rpoC (DNA-directed RNA polymerase subunit beta') in Bacillus subtilis

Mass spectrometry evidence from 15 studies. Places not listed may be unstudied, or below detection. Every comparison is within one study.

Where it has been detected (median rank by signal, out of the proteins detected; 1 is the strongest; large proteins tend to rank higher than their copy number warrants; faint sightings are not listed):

- spores  rank 14 of 1500 (2 studies, 4 to 23)
- pellicle biofilm  rank 18 of 2500 (1 study)
- cultured cells  rank 32 of 1600 (9 studies, middle half 23 to 83)
- spores and germinating cells  rank 90 of 1500 (1 study)

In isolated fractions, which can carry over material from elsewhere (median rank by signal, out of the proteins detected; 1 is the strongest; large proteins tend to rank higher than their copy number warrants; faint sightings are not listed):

- cultured cells, soluble fraction  rank 130 of 1700 (1 study)
- cultured cells, cytosol  rank 120 of 930 (2 studies, 65 to 180)

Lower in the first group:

- 3% ethanol (60 min) vs untreated [Bacillus subtilis PY79 wild-type cells]: 2x (n=3)
- 3% ethanol (60 min) vs untreated, in stressosome deletion strain [Bacillus subtilis PY79 cells with clean deletion of rsbRA-rsbS and all other stressosome components]: 2.3x (n=3)
- 3% ethanol (60 min) vs untreated, in rsbRA/rsbS stop-codon strain [Bacillus subtilis PY79 cells with stop codons in rsbRA and rsbS and deletion of other stressosome components]: 2.1x (n=3)
- 60 min at 54 °C vs before heat shock, ymcA deletion [Bacillus subtilis cultures grown in LB medium at 37 °C]: 1.5x (n=3)
- transition phase vs late exponential phase, (p)ppGpp0 mutant [Bacillus subtilis 168 cells grown in LB]: 1.5x (n=4)